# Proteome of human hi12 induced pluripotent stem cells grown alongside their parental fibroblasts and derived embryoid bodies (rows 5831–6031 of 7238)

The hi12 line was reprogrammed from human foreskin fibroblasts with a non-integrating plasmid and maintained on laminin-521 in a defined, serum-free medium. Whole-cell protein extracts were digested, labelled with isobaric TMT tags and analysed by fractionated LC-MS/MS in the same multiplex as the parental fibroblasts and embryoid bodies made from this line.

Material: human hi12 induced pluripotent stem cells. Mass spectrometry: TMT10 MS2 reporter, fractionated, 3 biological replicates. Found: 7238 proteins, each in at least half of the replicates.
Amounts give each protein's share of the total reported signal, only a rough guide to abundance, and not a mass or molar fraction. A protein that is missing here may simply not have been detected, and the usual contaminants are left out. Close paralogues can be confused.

Rank,Symbol,Accession,Protein,Abundance (ppm)
5831,DUSP3,P51452,Dual specificity protein phosphatase 3,18
5832,JUND,P17535,Transcription factor JunD,18
5833,AHDC1,Q5TGY3,Transcription factor Gibbin,18
5834,SP4,Q02446,Transcription factor Sp4,18
5835,MAPK8IP3,Q9UPT6,C-Jun-amino-terminal kinase-interacting protein 3,18
5836,GLT8D1,Q68CQ7,Glycosyltransferase 8 domain-containing protein 1,18
5837,NCOA3,Q9Y6Q9,Nuclear receptor coactivator 3,18
5838,CYBC1,Q9BQA9,Cytochrome b-245 chaperone 1,18
5839,ZFP64,Q9NTW7,Zinc finger protein 64,18
5840,CMIP,Q8IY22,C-Maf-inducing protein,18
5841,WDR7,Q9Y4E6,WD repeat-containing protein 7,18
5842,HSPB8,Q9UJY1,Heat shock protein beta-8,18
5843,PURA,Q00577,Transcriptional activator protein Pur-alpha,18
5844,FBXO7,Q9Y3I1,F-box only protein 7,18
5845,ZBTB44,Q8NCP5,Zinc finger and BTB domain-containing protein 44,18
5846,CDC25C,P30307,M-phase inducer phosphatase 3,18
5847,COP1,Q8NHY2,E3 ubiquitin-protein ligase COP1,18
5848,TNFRSF12A,Q9NP84,Tumor necrosis factor receptor superfamily member 12A,18
5849,DCAF11,Q8TEB1,DDB1- and CUL4-associated factor 11,18
5850,NAT14,Q8WUY8,Probable N-acetyltransferase 14,18
5851,SEMG1/SEMG2,P04279,Semenogelin-1,18
5852,CHMP3,Q9Y3E7,Charged multivesicular body protein 3,18
5853,APOOL,Q6UXV4,MICOS complex subunit MIC27,18
5854,PRSS12,P56730,Neurotrypsin,18
5855,ZFTRAF1,P0DTL6,Zinc finger TRAF-type-containing protein 1,18
5856,ZNF768,Q9H5H4,Zinc finger protein 768,18
5857,RBFA,Q8N0V3,"Putative ribosome-binding factor A, mitochondrial",18
5858,SHCBP1,Q8NEM2,SHC SH2 domain-binding protein 1,18
5859,ACADSB,P45954,"Short/branched chain specific acyl-CoA dehydrogenase, mitochondrial",18
5860,LRAT,O95237,Lecithin retinol acyltransferase,18
5861,PIGK,Q92643,GPI-anchor transamidase,18
5862,UQCC1,Q9NVA1,Ubiquinol-cytochrome c reductase complex assembly factor 1,18
5863,SCAMP4,Q969E2,Secretory carrier-associated membrane protein 4,18
5864,PRDM2,Q13029,PR domain zinc finger protein 2,18
5865,ATP8B1,O43520,Phospholipid-transporting ATPase IC,18
5866,AJUBA,Q96IF1,LIM domain-containing protein ajuba,18
5867,EHHADH,Q08426,Peroxisomal bifunctional enzyme,18
5868,RGS19/RGS17/RGS20,P49795,Regulator of G-protein signaling 19,18
5869,PTS,Q03393,6-pyruvoyl tetrahydrobiopterin synthase,18
5870,YPEL5,P62699,Protein yippee-like 5,18
5871,C3orf38,Q5JPI3,Uncharacterized protein C3orf38,18
5872,GYG1,P46976,Glycogenin-1,18
5873,POMT1,Q9Y6A1,Protein O-mannosyl-transferase 1,18
5874,C1orf122,Q6ZSJ8,Uncharacterized protein C1orf122,18
5875,HGFAC,Q04756,Hepatocyte growth factor activator serine protease,18
5876,SMPD2,O60906,Sphingomyelin phosphodiesterase 2,18
5877,RMND1,Q9NWS8,Required for meiotic nuclear division protein 1 homolog,18
5878,NUFIP1,Q9UHK0,FMR1-interacting protein NUFIP1,18
5879,RPS6KB2,Q9UBS0,Ribosomal protein S6 kinase beta-2,18
5880,SMG5,Q9UPR3,Nonsense-mediated mRNA decay factor SMG5,18
5881,WWC3,Q9ULE0,Protein WWC3,18
5882,EXOSC3,Q9NQT5,Exosome complex component RRP40,18
5883,ZNF516,Q92618,Zinc finger protein 516,18
5884,TRIM47,Q96LD4,E3 ubiquitin-protein ligase TRIM47,17
5885,ZNHIT2,Q9UHR6,Zinc finger HIT domain-containing protein 2,17
5886,COL16A1,Q07092,Collagen alpha-1(XVI) chain,17
5887,RPUSD4,Q96CM3,"Pseudouridylate synthase RPUSD4, mitochondrial",17
5888,ATG4B,Q9Y4P1,Cysteine protease ATG4B,17
5889,DTX3L,Q8TDB6,E3 ubiquitin-protein ligase DTX3L,17
5890,MCCC1,Q96RQ3,"Methylcrotonoyl-CoA carboxylase subunit alpha, mitochondrial",17
5891,CTTNBP2,Q8WZ74,Cortactin-binding protein 2,17
5892,NHEJ1,Q9H9Q4,Non-homologous end-joining factor 1,17
5893,CCDC8,Q9H0W5,Coiled-coil domain-containing protein 8,17
5894,ZNF593,O00488,Zinc finger protein 593,17
5895,UBE2F,Q969M7,NEDD8-conjugating enzyme UBE2F,17
5896,DMRTA1,Q5VZB9,Doublesex- and mab-3-related transcription factor A1,17
5897,DNAJC30,Q96LL9,"DnaJ homolog subfamily C member 30, mitochondrial",17
5898,CLMP,Q9H6B4,CXADR-like membrane protein,17
5899,CHST3,Q7LGC8,Carbohydrate sulfotransferase 3,17
5900,RIPOR1,Q6ZS17,Rho family-interacting cell polarization regulator 1,17
5901,SNIP1,Q8TAD8,Smad nuclear-interacting protein 1,17
5902,FARS2,O95363,"Phenylalanine--tRNA ligase, mitochondrial",17
5903,CCDC97,Q96F63,Coiled-coil domain-containing protein 97,17
5904,CHPF2,Q9P2E5,Chondroitin sulfate glucuronyltransferase,17
5905,GPR89B/GPR89A,P0CG08,Golgi pH regulator B,17
5906,ZFPL1,O95159,Zinc finger protein-like 1,17
5907,UBQLN2,Q9UHD9,Ubiquilin-2,17
5908,RECQL4,O94761,ATP-dependent DNA helicase Q4,17
5909,CHD6,Q8TD26,Chromodomain-helicase-DNA-binding protein 6,17
5910,PDE6D,O43924,"Retinal rod rhodopsin-sensitive cGMP 3',5'-cyclic phosphodiesterase subunit delta",17
5911,MTSS2,Q765P7,Protein MTSS 2,17
5912,DAB1,O75553,Disabled homolog 1,17
5913,IRF6,O14896,Interferon regulatory factor 6,17
5914,RAB17,Q9H0T7,Ras-related protein Rab-17,17
5915,DENND1A,Q8TEH3,DENN domain-containing protein 1A,17
5916,PLEKHB2,Q96CS7,Pleckstrin homology domain-containing family B member 2,17
5917,ERF,P50548,ETS domain-containing transcription factor ERF,17
5918,SSX2IP,Q9Y2D8,Afadin- and alpha-actinin-binding protein,17
5919,BLOC1S5,Q8TDH9,Biogenesis of lysosome-related organelles complex 1 subunit 5,17
5920,CCDC71L,Q8N9Z2,Coiled-coil domain-containing protein 71L,17
5921,SHKBP1,Q8TBC3,SH3KBP1-binding protein 1,17
5922,SLC43A2,Q8N370,Large neutral amino acids transporter small subunit 4,17
5923,SF3B5,Q9BWJ5,Splicing factor 3B subunit 5,17
5924,SNX11,Q9Y5W9,Sorting nexin-11,17
5925,TRAPPC10,P48553,Trafficking protein particle complex subunit 10,17
5926,MPP7,Q5T2T1,MAGUK p55 subfamily member 7,17
5927,HSCB,Q8IWL3,Iron-sulfur cluster co-chaperone protein HscB,17
5928,LRRC8C,Q8TDW0,Volume-regulated anion channel subunit LRRC8C,17
5929,TRAF3IP2,O43734,E3 ubiquitin ligase TRAF3IP2,17
5930,TRIM16,O95361,Tripartite motif-containing protein 16,17
5931,DCAF15,Q66K64,DDB1- and CUL4-associated factor 15,17
5932,GUSB,P08236,Beta-glucuronidase,17
5933,HOMER1,Q86YM7,Homer protein homolog 1,17
5934,NAA30,Q147X3,N-alpha-acetyltransferase 30,17
5935,TAPBP,O15533,Tapasin,17
5936,CFI,P05156,Complement factor I,17
5937,PCDH18,Q9HCL0,Protocadherin-18,17
5938,RFX1,P22670,MHC class II regulatory factor RFX1,17
5939,ASAP2,O43150,"Arf-GAP with SH3 domain, ANK repeat and PH domain-containing protein 2",17
5940,ZBTB48,P10074,Zinc finger and BTB domain-containing protein 48,17
5941,LMBRD1,Q9NUN5,Lysosomal cobalamin transport escort protein LMBD1,17
5942,CENPB,P07199,Major centromere autoantigen B,17
5943,MNT,Q99583,Max-binding protein MNT,17
5944,NDUFA12,Q9UI09,NADH dehydrogenase [ubiquinone] 1 alpha subcomplex subunit 12,17
5945,NR2C2,P49116,Nuclear receptor subfamily 2 group C member 2,17
5946,RHBDF1,Q96CC6,Inactive rhomboid protein 1,17
5947,FBXO38,Q6PIJ6,F-box only protein 38,17
5948,BBS4,Q96RK4,BBSome complex member BBS4,17
5949,ZNF544,Q6NX49,Zinc finger protein 544,17
5950,ZNF521,Q96K83,Zinc finger protein 521,17
5951,MACROD1,Q9BQ69,ADP-ribose glycohydrolase MACROD1,16
5952,ZNF346,Q9UL40,Zinc finger protein 346,16
5953,GLRX5,Q86SX6,"Glutaredoxin-related protein 5, mitochondrial",16
5954,TNFRSF10D,Q9UBN6,Tumor necrosis factor receptor superfamily member 10D,16
5955,SMYD3,Q9H7B4,Histone-lysine N-methyltransferase SMYD3,16
5956,CDS2,O95674,Phosphatidate cytidylyltransferase 2,16
5957,SLC41A3/SLC41A1/SLC41A2,Q96GZ6,Solute carrier family 41 member 3,16
5958,MGRN1,O60291,E3 ubiquitin-protein ligase MGRN1,16
5959,CRISPLD1,Q9H336,Cysteine-rich secretory protein LCCL domain-containing 1,16
5960,FHIP2A,Q5W0V3,FHF complex subunit HOOK interacting protein 2A,16
5961,IDUA,P35475,Alpha-L-iduronidase,16
5962,FAU,P62861,Ubiquitin-like FUBI-ribosomal protein eS30 fusion protein,16
5963,LXN,Q9BS40,Latexin,16
5964,PPM1E,Q8WY54,Protein phosphatase 1E,16
5965,GOLT1B,Q9Y3E0,Vesicle transport protein GOT1B,16
5966,NFE2L1,Q14494,Endoplasmic reticulum membrane sensor NFE2L1,16
5967,SAR1B,Q9Y6B6,Small COPII coat GTPase SAR1B,16
5968,CTBS,Q01459,Di-N-acetylchitobiase,16
5969,BET1L,Q9NYM9,BET1-like protein,16
5970,MATN2,O00339,Matrilin-2,16
5971,LGALSL,Q3ZCW2,Galectin-related protein,16
5972,TMEM201,Q5SNT2,Transmembrane protein 201,16
5973,PROM1,O43490,Prominin-1,16
5974,ZNF316,A6NFI3,Zinc finger protein 316,16
5975,XPR1,Q9UBH6,Solute carrier family 53 member 1,16
5976,MPV17,P39210,Mitochondrial inner membrane protein Mpv17,16
5977,HAX1,O00165,HCLS1-associated protein X-1,16
5978,CHUK,O15111,Inhibitor of nuclear factor kappa-B kinase subunit alpha,16
5979,MEX3B,Q6ZN04,RNA-binding protein MEX3B,16
5980,CRB2,Q5IJ48,Protein crumbs homolog 2,16
5981,STK35,Q8TDR2,Serine/threonine-protein kinase 35,16
5982,SARAF,Q96BY9,Store-operated calcium entry-associated regulatory factor,16
5983,AGGF1,Q8N302,Angiogenic factor with G patch and FHA domains 1,16
5984,POMT2,Q9UKY4,Protein O-mannosyl-transferase 2,16
5985,CLDN11,O75508,Claudin-11,16
5986,MTFMT,Q96DP5,"Methionyl-tRNA formyltransferase, mitochondrial",16
5987,GAS6,Q14393,Growth arrest-specific protein 6,16
5988,HPS5,Q9UPZ3,BLOC-2 complex member HPS5,16
5989,GGNBP2,Q9H3C7,Gametogenetin-binding protein 2,16
5990,CCDC61,Q9Y6R9,Centrosomal protein CCDC61,16
5991,RETREG2,Q8NC44,Reticulophagy regulator 2,16
5992,CST3,P01034,Cystatin-C,16
5993,MT-ND4,P03905,NADH-ubiquinone oxidoreductase chain 4,16
5994,TTC3,P53804,E3 ubiquitin-protein ligase TTC3,16
5995,NUDT15,Q9NV35,Nucleotide triphosphate diphosphatase NUDT15,16
5996,DCUN1D3,Q8IWE4,DCN1-like protein 3,16
5997,TRIM11,Q96F44,E3 ubiquitin-protein ligase TRIM11,16
5998,HAUS8,Q9BT25,HAUS augmin-like complex subunit 8,16
5999,ZNG1E/ZNG1C/ZNG1F,Q5RIA9,Zinc-regulated GTPase metalloprotein activator 1E,16
6000,TMEM192,Q8IY95,Transmembrane protein 192,16
6001,UBE2A,P49459,Ubiquitin-conjugating enzyme E2 A,16
6002,RBBP9,O75884,Serine hydrolase RBBP9,16
6003,GFOD2,Q3B7J2,Glucose-fructose oxidoreductase domain-containing protein 2,16
6004,MRPL14,Q6P1L8,Large ribosomal subunit protein uL14m,16
6005,HMCES,Q96FZ2,Abasic site processing protein HMCES,16
6006,C2orf76,Q3KRA6,UPF0538 protein C2orf76,16
6007,MTNAP1,Q9BSJ5,Mitochondrial nucleoid-associated protein 1,16
6008,NACA,Q13765,Nascent polypeptide-associated complex subunit alpha,16
6009,IRF2BP2,Q7Z5L9,Interferon regulatory factor 2-binding protein 2,16
6010,TFB1M,Q8WVM0,"Dimethyladenosine transferase 1, mitochondrial",16
6011,GLIPR2,Q9H4G4,Golgi-associated plant pathogenesis-related protein 1,16
6012,ALAD,P13716,Delta-aminolevulinic acid dehydratase,16
6013,WDR4,P57081,tRNA (guanine-N(7)-)-methyltransferase non-catalytic subunit WDR4,16
6014,MAD2L1BP,Q15013,MAD2L1-binding protein,16
6015,DAGLB,Q8NCG7,Diacylglycerol lipase-beta,16
6016,SCRN2,Q96FV2,Secernin-2,16
6017,TNKS,O95271,Poly [ADP-ribose] polymerase tankyrase-1,16
6018,LSM7,Q9UK45,U6 snRNA-associated Sm-like protein LSm7,16
6019,LIAS,O43766,"Lipoyl synthase, mitochondrial",16
6020,ERI3,O43414,ERI1 exoribonuclease 3,16
6021,PIGS,Q96S52,GPI-anchor transamidase component PIGS,16
6022,SGCE,A0A2R8Y7Q5,Epsilon-sarcoglycan,16
6023,PRR5,P85299,Proline-rich protein 5,16
6024,SP110,Q9HB58,Sp110 nuclear body protein,16
6025,ZNF22,P17026,Zinc finger protein 22,16
6026,TRDMT1,O14717,tRNA (cytosine(38)-C(5))-methyltransferase,16
6027,AEBP1,Q8IUX7,Adipocyte enhancer-binding protein 1,16
6028,CACNA2D2,Q9NY47,Voltage-dependent calcium channel subunit alpha-2/delta-2,15
6029,IRS1,P35568,Insulin receptor substrate 1,15
6030,PRR11,Q96HE9,Proline-rich protein 11,15
6031,PYURF,Q96I23,"Protein preY, mitochondrial",15